**US2, Protein US2, Human herpesvirus 1**

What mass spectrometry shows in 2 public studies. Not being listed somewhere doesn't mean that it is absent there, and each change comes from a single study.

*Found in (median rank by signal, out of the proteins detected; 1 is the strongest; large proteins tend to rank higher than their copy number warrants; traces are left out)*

iPSC-derived neurons (Homo sapiens with Human alphaherpesvirus 1)	no. 2300 of 8400 (1 study)
monocyte-derived mature dendritic cells (Homo sapiens with Human alphaherpesvirus 1)	no. 1700 of 3900 (1 study)
monocyte-derived mature dendritic cells (Homo sapiens with Human alphaherpesvirus 2)	no. 1800 of 3900 (1 study)
mature monocyte-derived dendritic cells (Homo sapiens with human herpesvirus 2)	no. 1900 of 3800 (1 study)
mature monocyte-derived dendritic cells (Homo sapiens with human herpesvirus 1)	no. 2000 of 3800 (1 study)

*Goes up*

HSV-1 (MOI 0.1, 5 days) vs mock infection — human iPSC-derived (KOLF2.1J) neurons differentiated for 21 days — 30-fold (n=3)
HSV-1 (MOI 1, 5 days) vs mock infection — human iPSC-derived (KOLF2.1J) neurons differentiated for 21 days — 30-fold (n=3)
HSV-1 (MOI 5, 5 days) vs mock infection — human iPSC-derived (KOLF2.1J) neurons differentiated for 21 days — 27-fold (n=3)
HSV-2 infection (16 h) vs mock infection — monocyte-derived mature dendritic cells generated in culture from human blood — quantified only in HSV-2 16 h (n=3)